== SHC1 (SHC adaptor protein 1) in Chlorocebus sabaeus ==

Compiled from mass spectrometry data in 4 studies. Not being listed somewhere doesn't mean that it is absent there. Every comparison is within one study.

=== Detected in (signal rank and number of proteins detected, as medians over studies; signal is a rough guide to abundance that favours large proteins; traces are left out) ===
• COS-7 cells: #2600 of 7900 (1 study)
• Vero E6 cells: #2400 of 5100 (2 studies, 1100 to 3800)
• Vero E6 cells (Chlorocebus sabaeus with Severe acute respiratory syndrome coronavirus 2): #3000 of 4400 (3 studies, 1100 to 3600)